# CATHL1 Cathelicidin-1 in Bos taurus

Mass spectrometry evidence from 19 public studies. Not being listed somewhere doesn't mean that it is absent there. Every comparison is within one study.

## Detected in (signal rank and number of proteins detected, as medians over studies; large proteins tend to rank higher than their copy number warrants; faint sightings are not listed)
milk [no. 36 of 410 (2 studies, 21 to 51)]
milk (Bos mutus with Bos taurus) [no. 59 of 410 (1 study)]
Brie cheese (microbial community with Bos taurus) [no. 130 of 1400 (1 study)]
cottage cheese (microbial community with Bos taurus) [no. 100 of 700 (1 study)]
sour cream (microbial community with Bos taurus) [no. 82 of 400 (1 study)]
yogurt (microbial community with Bos taurus) [no. 120 of 580 (1 study)]
blood serum [no. 97 of 400 (1 study)]
kefir (microbial community with Bos taurus) [no. 120 of 390 (1 study)]
liver [no. 300 of 720 (1 study)]
submandibular gland [no. 630 of 3100 (1 study)]
cumulus cells [no. 650 of 2100 (1 study)]
corpus luteum [no. 610 of 1700 (1 study)]
rumen epithelium [no. 1100 of 3000 (1 study)]
sperm [no. 1200 of 1700 (1 study)]
kidney [no. 2600 of 5200 (1 study)]
arcuate nucleus [no. 3000 of 4300 (1 study)]

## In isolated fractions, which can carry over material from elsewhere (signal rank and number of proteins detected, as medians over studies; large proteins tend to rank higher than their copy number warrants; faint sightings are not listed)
infant formula, extracellular vesicles [no. 100 of 480 (1 study)]
milk, extracellular vesicles [no. 110 of 490 (1 study)]
endometrium, decellularized extracellular matrix [no. 330 of 1900 (1 study)]
oviduct, decellularized extracellular matrix [no. 410 of 2500 (1 study)]
blood serum, filter-retained particles [no. 280 of 1100 (1 study)]
uterine fluid, extracellular vesicles [no. 300 of 1200 (1 study)]
liver, membranes [no. 290 of 1000 (1 study)]
ovarian medulla, decellularized extracellular matrix [no. 460 of 2200 (1 study)]
heart, mitochondria [no. 780 of 3500 (1 study)]

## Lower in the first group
small extracellular vesicles isolated by ultracentrifugation from foetal bovine serum | heat inactivation after EV depletion vs no heat inactivation | 1.8-fold (n=3)
small extracellular vesicles isolated by ultracentrifugation from foetal bovine serum | heat inactivation after EV depletion vs heat inactivation before EV depletion | 1.5-fold (n=3)